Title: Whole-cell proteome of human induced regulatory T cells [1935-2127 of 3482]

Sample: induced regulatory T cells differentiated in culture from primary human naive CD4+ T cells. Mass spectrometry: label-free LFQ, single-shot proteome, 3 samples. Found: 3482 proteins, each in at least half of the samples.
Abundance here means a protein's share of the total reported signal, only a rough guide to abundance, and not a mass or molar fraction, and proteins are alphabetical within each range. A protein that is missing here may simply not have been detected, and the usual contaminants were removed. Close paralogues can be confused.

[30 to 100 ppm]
AASDHPPT; ACSF3; ACSL4; ACSL5; ACYP1; ADI1; AHCTF1; AMPD2; AP3M1; APOE; AQR; ARFGEF1; ARL3; ARMT1; ARRB2; ASAH1; BABAM2; BMS1; BTF3L4; C11orf54; C11orf98; C4BPA; C9orf78.
CALU; CCDC22; CCDC6; CD55; CDC73; CDK5RAP3; CEBPZ; CLPX; CLU; CNOT9; COMT; COPS5; COPS6; CP; CPSF3; CRYL1; CUL5; CUTC; CYLD; CYP20A1; DAD1; DCTN3; DCTPP1.
DDX50; DERA; DIDO1; DNTTIP2; DPF2; ELAC2; EPS15L1; ETS1; EXOSC3; FAHD2A/FAHD2B; FAM114A2; FHOD1; FKBP11; FNTA; FUT8; GET3; GGCT; GLB1; GOLGB1; GPKOW; GRK6; GSTM3; GTF2B.
HIBCH; HSD17B12; IDH1; IDH3G; IFIT5; IKBKB; IMPDH1; INPP4A; IVNS1ABP; JPT2; KDSR; KIF11; LAMTOR1; LAMTOR2; LHPP; LUC7L3; MCCC2; MPHOSPH10; MRPL1; MRPL15; MRPL27; MRPL43; MRPL46.
MRPL58; MRPL9; MTX1; MYO1C; NDUFC2/NDUFC2-KCTD14; NDUFS5; NELFA; NELFCD; NELFE; NFRKB; NIF3L1; NOC3L; NPTN; NRAS; NRBP1; NRF1; NUCKS1; NUP107; NUP85; NUP88; NXF1; PABPC4; PANK4.
PBRM1; PBXIP1; PDE12; PDK3; PGRMC1; PLGRKT; PMM2; PNPO; POLDIP2; POLR2G; PPOX; PQBP1; PRAF2; PRKCH; PRP4K; PSMD10; PTCD1; PTER; PTMS; RBM26; RBMXL1; RER1; RIF1.
RMDN1; RPS6KA1; RSU1; RTF2; SNAPIN; SNRPG/SNRPGP15; SP3; SQSTM1; SRA1; SRSF11; STAMBP; STAT5B; SUPT6H; TAOK3; TBCD; THOC5; THOC6; TM9SF2; TMED4; TOMM22; TRAT1; TRIM22; TRMT10C.
TRNT1; TRRAP; TSC22D4; UBL4A; USP10; USP47; VTA1; WAPL; WASHC4; WBP2; WDFY1; WDR37; WDR43; XPO5; XRCC1; ZC3H14.

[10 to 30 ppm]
APPL1; CCR7; CMTR1; MFAP1; MRPL49; NCOA5; NOSIP; NUBP1; PPBP; PPP3CB; PRKAA1; PRPF38A; PUM3; RING1; SMAP1.
TFB1M.